## Rhizobium favelukesii 50S ribosomal protein L15 (rplO)

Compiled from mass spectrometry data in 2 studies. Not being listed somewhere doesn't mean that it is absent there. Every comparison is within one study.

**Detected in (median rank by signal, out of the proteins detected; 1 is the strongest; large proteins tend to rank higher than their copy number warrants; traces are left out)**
cultured cells	rank 180 of 3300 (1 study)

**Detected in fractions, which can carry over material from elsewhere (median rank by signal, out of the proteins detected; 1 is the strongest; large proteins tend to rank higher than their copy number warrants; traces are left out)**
cultured cells, cytosol	rank 50 of 1800 (1 study)
cultured cells, membranes	rank 210 of 2800 (1 study)